Title: Equus caballus CFL1 – Cofilin 1

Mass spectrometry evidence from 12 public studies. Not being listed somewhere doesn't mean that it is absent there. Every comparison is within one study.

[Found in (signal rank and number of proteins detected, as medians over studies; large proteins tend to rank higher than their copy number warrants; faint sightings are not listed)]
- myofibroblasts [#76 of 3200 (1 study)]
- superficial digital flexor tendon [#120 of 4600 (1 study)]
- common digital extensor tendon [#130 of 3800 (1 study)]
- endometrium [#99 of 2000 (1 study)]
- yolk sac fluid [#57 of 660 (1 study)]
- dental pulp [#71 of 880 (1 study)]
- deep digital flexor tendon [#200 of 3900 (1 study)]
- left atrium [#180 of 3100 (3 studies, 170 to 220)]
- synovial fluid [#86 of 670 (1 study)]
- right atrium [#210 of 3900 (2 studies, 170 to 260)]
- articular cartilage [#220 of 3000 (1 study)]
- right ventricle [#300 of 4600 (1 study)]
- left ventricle [#280 of 3600 (2 studies, 240 to 320)]
- uterine fluid [#120 of 360 (1 study)]
- seminal plasma [#290 of 550 (1 study)]

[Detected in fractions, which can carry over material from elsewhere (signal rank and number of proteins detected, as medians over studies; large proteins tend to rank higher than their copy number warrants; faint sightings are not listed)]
- synovial fluid, depleted of abundant proteins [#54 of 280 (1 study)]
- myofibroblasts, culture medium [#140 of 610 (1 study)]
- co-culture, culture medium [#150 of 600 (1 study)]

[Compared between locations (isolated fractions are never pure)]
- deep digital flexor tendon vs common digital extensor tendon, in Equus caballus: 1.5-fold lower (n=19)